FPL domain-containing protein (PF3D7_0619000.1) in Plasmodium falciparum

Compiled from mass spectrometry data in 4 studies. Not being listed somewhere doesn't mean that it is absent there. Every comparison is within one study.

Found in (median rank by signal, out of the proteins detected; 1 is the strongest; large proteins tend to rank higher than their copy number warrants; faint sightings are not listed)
stage V gametocytes  #1500 of 2300 (1 study)
cultured cells  #1900 of 3800 (2 studies, 1400 to 2400)
gametocytes  #2600 of 4300 (1 study)

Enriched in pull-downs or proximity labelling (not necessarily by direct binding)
streptavidin pull-downs from schizont-stage Plasmodium falciparum NF54 parasites cultured in human erythrocytes; PfSAMS-GFP-BirA pull-down vs wild-type NF54 control pull-down: quantified only in PfSAMS BioID (n=3)